== NFX1-type zinc finger-containing protein 1 (Znfx1) in Mus musculus ==

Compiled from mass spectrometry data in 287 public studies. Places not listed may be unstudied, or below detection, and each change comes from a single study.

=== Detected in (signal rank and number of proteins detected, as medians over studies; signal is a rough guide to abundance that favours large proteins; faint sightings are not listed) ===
ML-1 cells | #730 of 7000 (1 study)
N9 microglia | #840 of 6300 (1 study)
cortical astrocytes | #870 of 6500 (1 study)
liver sinusoidal endothelial cells | #1200 of 6500 (1 study)
Th17 cells | #1200 of 6000 (1 study)
glomeruli | #1700 of 9700 (1 study)
MIN6 cells | #1700 of 8300 (1 study)
colon epithelial cells | #1600 of 7300 (2 studies, 1200 to 1900)
NSC-34 cells | #1400 of 6300 (1 study)
B16-F10 cells | #1700 of 7400 (1 study)
primary neurons | #2000 of 9200 (1 study)
preosteoclasts | #1600 of 5600 (1 study)
small intestine | #1700 of 6000 (2 studies, 1300 to 2100)
bone marrow-derived macrophages | #1700 of 6300 (5 studies, 470 to 3600)
reticulocytes | #1100 of 2000 (1 study)
Hepa 1-6 cells | #2100 of 7800 (1 study)
activated CD4+ T cells | #1600 of 4600 (2 studies, 1400 to 1900)
MH22a cells | #1900 of 6300 (1 study)
colon epithelium (Mus musculus with Citrobacter rodentium) | #2000 of 6300 (1 study)
spinal cord macrophages | #2400 of 8400 (1 study)
spermatocytes | #2200 of 7000 (1 study)
MutuDC cells | #2100 of 6400 (1 study)
spermatogonia | #2100 of 5900 (2 studies, 1300 to 2800)
forebrain | #2400 of 7600 (1 study)
cerebral cortex | #2200 of 6500 (6 studies, 1100 to 3700)
naive CD4+ T cells | #1800 of 4200 (2 studies, 1700 to 2000)
liver endothelial cells | #1800 of 4100 (1 study)
podocytes | #2100 of 5500 (2 studies, 2100 to 2200)
fibroblasts | #2600 of 7900 (1 study)
B cells | #2400 of 6800 (2 studies, 1100 to 3700)
activated B cells | #2600 of 7800 (2 studies, 2300 to 2900)
full-grown oocytes | #1800 of 3800 (2 studies, 1800 to 1900)
hepatocytes | #2500 of 7100 (2 studies, 1400 to 3700)
kidney glomerulus | #2800 of 8800 (1 study)
oocytes | #1800 of 3600 (2 studies, 1200 to 2400)
lung | #2600 of 7000 (9 studies, middle half 2500 to 3800)
RAW264.7 cells | #2400 of 5500 (2 studies, 730 to 4000)
thalamus | #3000 of 8800 (1 study)
NIH-3T3 cells | #2600 of 6200 (2 studies, 1400 to 3800)
glomerular endothelial cells | #2100 of 4000 (1 study)
bone marrow neutrophils | #2200 of 4200 (1 study)
left ventricle | #1700 of 2600 (2 studies, 210 to 3200)
pericytes | #2400 of 5000 (1 study)
Hoxb8-derived macrophages | #2500 of 5100 (2 studies, 2000 to 3000)
dorsal root ganglion | #3100 of 7900 (3 studies, 2100 to 3400)
primary myoblasts | #2700 of 6000 (1 study)
E0771 cells | #2700 of 6000 (1 study)
diaphragm | #2700 of 6100 (1 study)
alveolar macrophages | #2200 of 4000 (1 study)
astrocytes | #2900 of 6800 (2 studies, 2700 to 3100)
bone marrow monocytes | #2300 of 4100 (1 study)
ileum | #2800 of 6100 (1 study)
lung adenocarcinoma cells | #2700 of 5500 (1 study)
nucleus pulposus | #2400 of 4300 (1 study)
lung neutrophils | #2400 of 4200 (1 study)
striatum | #2900 of 6500 (5 studies, 1200 to 4500)
heart left ventricle | #2600 of 5100 (1 study)
spleen | #3200 of 7500 (9 studies, middle half 2900 to 4400)
mesangial cells | #2200 of 3500 (1 study)
liver | #2800 of 5700 (46 studies, middle half 2000 to 3300)
activated splenocytes | #2700 of 5000 (1 study)
heart | #2900 of 5900 (3 studies, 2500 to 3400)
osteoclasts | #2200 of 3400 (1 study)
Th2 cells | #3200 of 7200 (2 studies, 2300 to 4100)
brain | #3000 of 6100 (19 studies, middle half 2500 to 3900)
mini-oocytes | #3000 of 6000 (1 study)
proximal colon | #3000 of 5900 (1 study)
CD4+ T cells | #3300 of 7100 (5 studies, 3000 to 4900)
testis | #3400 of 7800 (4 studies, 2500 to 5500)
γδT17 cells | #3000 of 6100 (1 study)
AML cells | #2900 of 5600 (1 study)
midbrain | #2800 of 5100 (1 study)
forebrain excitatory neurons | #2700 of 4700 (1 study)
naive CD8+ T cells | #2600 of 4300 (1 study)
glomerulus | #3100 of 6100 (3 studies, 2900 to 3600)
prefrontal cortex | #3200 of 6200 (3 studies, 1900 to 3200)
distal colon | #3100 of 6000 (1 study)
cancer-associated fibroblasts | #3000 of 5500 (1 study)
bEnd.3 cells | #3000 of 5300 (2 studies, 2400 to 3600)
gastric epithelial cells | #2700 of 4400 (1 study)
bone marrow | #3600 of 7600 (2 studies, 3300 to 3900)
epididymal white adipose tissue | #3100 of 5500 (2 studies, 2900 to 3200)
round spermatids | #3500 of 7000 (1 study)
macrophages | #3100 of 5500 (2 studies, 3000 to 3200)
immortalized bone marrow-derived macrophages | #2800 of 4400 (5 studies, 1600 to 3900)
spleen B cells | #3300 of 5900 (2 studies, 2900 to 3700)
C2C12 cells | #3600 of 7200 (1 study)
hippocampus | #3500 of 6700 (7 studies, 890 to 4800)
lineage-negative bone marrow cells | #2700 of 4000 (1 study)
MII oocytes | #3200 of 5200 (2 studies, 2800 to 3600)
pancreatic islets | #3700 of 7200 (4 studies, 3000 to 4100)
brown adipose tissue | #3500 of 6300 (2 studies, 2600 to 4400)
subcutaneous adipose tissue | #4100 of 8700 (1 study)
retina | #3800 of 7500 (2 studies, 2400 to 5200)
cortical GFP-negative cells | #3000 of 4700 (1 study)
skin fibroblasts | #3300 of 5400 (1 study)
lymph node T cells | #3700 of 7000 (1 study)
cultured microglia | #3800 of 7000 (1 study)
bone marrow inflammatory monocytes | #3700 of 6700 (1 study)
thoracic aorta | #4000 of 7900 (1 study)
colon | #4200 of 8800 (3 studies, 3800 to 5200)
embryonic stem cells | #3500 of 6100 (2 studies, 2300 to 4700)
lung tumor | #3300 of 5500 (1 study)
blood progenitor cells | #4100 of 8300 (1 study)
gonadal white adipocytes | #3900 of 7600 (1 study)
primary hepatocytes | #3200 of 4900 (2 studies, 3200 to 3300)
forearm bone | #3700 of 6400 (1 study)
IMG microglial cells | #4000 of 7700 (2 studies, 3300 to 4700)
natural killer cells | #3100 of 4600 (1 study)
embryonic fibroblasts | #3800 of 6900 (12 studies, middle half 3000 to 4300)
right atrium | #3400 of 5500 (1 study)
cortical neurons | #4000 of 7300 (2 studies, 3800 to 4100)
kidney | #3700 of 6300 (14 studies, middle half 2700 to 4200)
visceral adipose tissue | #4400 of 8700 (1 study)
kidney tubules | #3800 of 6600 (1 study)
cytotoxic T cells | #3800 of 6700 (4 studies, 2200 to 4400)
left atrium | #3500 of 5500 (1 study)
BV-2 cells | #4000 of 7100 (2 studies, 3200 to 4800)
spinal cord stem cell cultures | #3400 of 4900 (1 study)
skeletal muscle | #3800 of 6100 (2 studies, 2500 to 5100)
femur | #3800 of 6200 (1 study)
immortalized macrophages | #3400 of 4900 (1 study)
microglia | #4000 of 6700 (6 studies, 2800 to 5800)
thymus | #4300 of 7900 (2 studies, 3900 to 4800)
B16 cells | #3700 of 5600 (1 study)
J774A.1 cells | #3800 of 5900 (1 study)
lung fibroblasts | #4100 of 7100 (1 study)
large intestine | #4200 of 7300 (1 study)
T cells | #4100 of 6800 (2 studies, 3100 to 5000)
sciatic nerve | #4200 of 7100 (2 studies, 3700 to 4600)
right ventricle | #3500 of 5100 (1 study)
brain endothelial cells | #4200 of 7200 (1 study)
hepatoma cells | #4700 of 8600 (1 study)
gonadal adipose tissue | #4000 of 6400 (1 study)
peritoneal macrophages | #4200 of 6800 (1 study)
CD8+ T cells | #4200 of 6800 (9 studies, middle half 3100 to 4400)
mast cells | #4200 of 6600 (1 study)
cerebellum | #4300 of 6700 (4 studies, 2700 to 4600)
stomach | #4600 of 7700 (3 studies, 3800 to 5700)
pelvis | #4100 of 6100 (1 study)
muscle stem cells | #4400 of 6900 (1 study)
blood myeloid cells | #4200 of 6000 (1 study)
tenocytes | #4300 of 6200 (1 study)
intestinal epithelial cells | #4600 of 7300 (1 study)
intestine | #4900 of 8000 (1 study)
pancreas | #5000 of 7900 (1 study)
subcutaneous white adipose tissue | #4700 of 7100 (2 studies, 4000 to 5500)
embryo head | #5100 of 7400 (1 study)

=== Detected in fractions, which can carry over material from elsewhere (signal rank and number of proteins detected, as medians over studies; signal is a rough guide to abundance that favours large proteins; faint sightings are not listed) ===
liver, extracellular matrix | #240 of 2800 (1 study)
cerebral cortex, cytosol | #2100 of 8200 (1 study)

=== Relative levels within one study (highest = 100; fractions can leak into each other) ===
cultured microglia 100, BV-2 cells 53, microglia 46
small intestine 100, spleen 66, lung 59, bone marrow 59, down to heart 30
dorsal root ganglion 100, sciatic nerve 49, dorsal spinal cord 48, paw skin 42

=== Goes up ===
LPS + IL-4 stimulation vs naive [primary B cells from mouse lymph nodes, activated in culture]: 4.3-fold (n=3)
LPS and IL-4 (24 h) vs naive [CD19+ B cells sorted from lymph nodes of adult C57BL/6 mice]: 2-fold (n=3)
anti-CD40 + IL-4 (40 h) vs naive [B cells purified from lymph nodes of adult C57BL/6 mice]: 1.7-fold (n=3)
Compound 27 Elovl1 inhibitor (5 days) vs vehicle [cytoplasmic fraction of bone marrow cells from INR leukemic mice co-cultured with bone marrow endothelial cells]: 1.9-fold (n=3)
Compound 27 Elovl1 inhibitor (7 days) vs vehicle [membrane fraction of bone marrow cells from INR leukemic mice co-cultured with bone marrow endothelial cells]: 1.8-fold (n=3)
LPS vs untreated [bone marrow-derived macrophages of C57BL/6 mice differentiated in culture with CSF1]: 4.2-fold (n=3)
LPS (10 ng/ml, 24 h) vs untreated [bone marrow-derived macrophages differentiated in vitro with M-CSF from C57BL/6J mice]: 1.9-fold (n=4)
Clpp knockout vs control, both with non-targeting siRNA [immortalized mouse embryonic fibroblasts]: quantified only in CLPP KO (n=3)
Clpp knockout plus Lonp1 knockdown vs control [immortalized mouse embryonic fibroblasts]: quantified only in CLPP KO + LONP1 KD (n=3)
LPS (24 h) vs untreated, in wild type cells [immortalized adult-derived mouse microglial (IMG) cells]: 1.7-fold (n=3)
LPS (24 h) vs untreated, in Kdm5b knockout cells [immortalized adult-derived mouse microglial (IMG) cells]: 1.6-fold (n=3)
LPS (6 h) vs untreated [immortalised bone marrow-derived macrophages (iBMDM) from mice, control sgRNA]: 1.7-fold (n=4)
LPS (6 h) vs untreated [immortalized mouse macrophages (wild type)]: 2.1-fold (n=3)
LPS (6 h) vs untreated, in MARCKS knockout cells [immortalized mouse macrophages with CRISPR MARCKS knockout]: 4.7-fold (n=3)
LPS (24 h) vs untreated, in MARCKS knockout cells [immortalized mouse macrophages with CRISPR MARCKS knockout]: 2.3-fold (n=3)
Mycobacterium tuberculosis infection (MOI 5, 24 h) vs uninfected [J774.2 mouse macrophage cells]: 1.7-fold (n=3)
Foxn1 overexpression vs GFP control, both in normoxia [cultured mouse keratinocytes co-cultured with dermal fibroblasts]: 1.5-fold
ethanol vs untreated, in Bbs4 knockout cells [mouse kidney medullary (KM) cells]: 3-fold (n=3)
Slc6a6 (TauT) knockout vs wild type [Lin-negative leukemia stem cells sorted from spleens of leukemic mice]: 1.6-fold (n=5)
Apc/Smad4 intestinal cancer cachexia vs wild-type littermates, males [liver of C57BL/6N-background mice]: 1.3-fold (n=2)
4 weeks vs 1 week of age [liver of C57BL/6J mice]: 1.5-fold (n=10)
hepatocyte-specific Atg7 knockout vs control [cytoplasmic fraction of livers from 3-month-old C57BL/6 mice]: 2.1-fold
hepatocyte Atg7 knockout with p62 S351A vs control [cytoplasmic fraction of livers from 3-month-old C57BL/6 mice]: 1.7-fold
Neisseria OMVs (50 µg/mL, 24 h) vs PBS [mouse macrophages in culture]: 2.3-fold (n=3)
LPS (100 ng/ml, 24 h) vs untrained [macrophages differentiated in culture from mouse Hoxb8 progenitors with M-CSF]: 2.7-fold (n=4)
poly(I:C) (10 µg/ml, 24 h) vs untrained [macrophages differentiated in culture from mouse Hoxb8 progenitors with M-CSF]: 2.5-fold (n=4)
tirapazamine-resistant subline (kept in 5 µM tirapazamine) vs parental line [mouse MH22a hepatoma cells]: 1.4-fold (n=3)
CpG vs mock [MutuDC dendritic cell line from mouse]: 2.1-fold (n=3)
postnatal day 15 vs day 10 [oocytes isolated from mouse ovaries]: 2.3-fold (n=6)
24 h 2D culture of primary hepatocytes vs whole liver [primary hepatocytes isolated from liver of adult male C57BL/6NTac mice and 2D-cultured vs liver of adult male C57BL/6NTac mice]: quantified only in Cultured 24 h (n=8)
LPS vs untreated, in ROSA control knockout cells [RAW264.7-Dox-Cas9 mouse macrophage cells with Cas9 induced by doxycycline]: 2-fold (n=3)
Maea conditional knockout (Vav1-Cre) vs wild type [sorted blood reticulocytes of mice]: 1.4-fold (n=2)
round spermatids vs late diplotene spermatocytes [sorted male germ cells from mouse testis]: 4.4-fold (n=3)

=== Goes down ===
blastocyst vs full-grown oocyte [blastocysts from C57BL/6J female x PWK/PhJ male mice, cultured in vitro from 8-cell embryos vs full-grown oocytes of C57BL/6J female mice]: quantified only in Full-grown oocyte (n=2)
CYLD-deficient vs wild-type, day 3 of reprogramming [mouse embryonic fibroblasts and early iPSC colonies during reprogramming with Yamanaka factors]: 1.6-fold (n=3)
CYLD-deficient vs wild-type, day 4 of reprogramming [mouse embryonic fibroblasts and early iPSC colonies during reprogramming with Yamanaka factors]: 1.7-fold (n=3)
heterozygous Chchd10 mutant knock-in vs wild type [heart tissue of mice]: 1.4-fold (n=4)
4F mini-oocytes (day 21) vs in vivo fully grown oocytes [oocyte-like cells (mini-oocytes) induced in culture from mouse embryonic stem cells vs fully grown oocytes collected from ovaries of mice]: 2.6-fold (n=3)
8F mini-oocytes (day 21) vs in vivo fully grown oocytes [oocyte-like cells (mini-oocytes) induced in culture from mouse embryonic stem cells vs fully grown oocytes collected from ovaries of mice]: 2.4-fold (n=3)
early diplotene vs late pachytene spermatocytes [sorted male germ cells from mouse testis]: 2.1-fold (n=3)

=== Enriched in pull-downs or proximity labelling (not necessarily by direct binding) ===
Nex-TurboID vs wild type without TurboID [streptavidin pull-downs of biotinylated proteins from brain of adult mice]: 6.5-fold (n=3)
PROX1 pull-down vs IgG control, with benzonase [benzonase-treated chromatin immunoprecipitates from formaldehyde-crosslinked liver of C57BL/6N mice]: 2-fold (n=4)
wild-type SFPQ pull-down vs empty vector [co-immunoprecipitations from mouse N2A cells expressing HA-tagged human SFPQ variants or empty vector]: 2.4-fold (n=4)
altSFPQ pull-down vs empty vector [co-immunoprecipitations from mouse N2A cells expressing HA-tagged human SFPQ variants or empty vector]: 2.3-fold (n=4)
NLS-truncated SFPQ pull-down vs empty vector [co-immunoprecipitations from mouse N2A cells expressing HA-tagged human SFPQ variants or empty vector]: 2.5-fold (n=4)
wild-type SFPQ pull-down vs empty vector, both under oxidative stress [co-immunoprecipitations from mouse N2A cells expressing HA-tagged human SFPQ variants or empty vector]: 2-fold (n=4)
NLS-truncated SFPQ pull-down vs empty vector, both under oxidative stress [co-immunoprecipitations from mouse N2A cells expressing HA-tagged human SFPQ variants or empty vector]: 2.4-fold (n=4)
Biotin-pd7SK pull-down vs scrambled Biotin-scr control [streptavidin pull-downs with biotinylated RNA oligonucleotides from lysate of mouse NSC-34 cells]: 4.3-fold (n=3)
poly(A:U) vs poly(U) [nucleic acid affinity pull-downs from lysates of mouse RAW 264.7 macrophages]: 2.4-fold (n=4)
TurboID-TTP pull-down vs TurboID alone, both after epoxomicin for 4 h [streptavidin pull-downs of biotinylated proteins from mouse RAW264.7 macrophage cells expressing TurboID]: 2.2-fold (n=3)

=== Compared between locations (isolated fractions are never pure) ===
dorsal spinal cord vs dorsal root ganglia [Mus musculus]: 2-fold lower (n=6)
kidney vs liver, ZT4 [Mus musculus nuclear extract]: 1.6-fold lower (n=3)
kidney vs liver, ZT7 [Mus musculus nuclear extract]: 1.8-fold lower (n=3)
liver vs brain [Mus musculus]: 1.4-fold higher (n=2)
lung vs liver, ZT7 [Mus musculus nuclear extract]: 1.9-fold lower (n=3)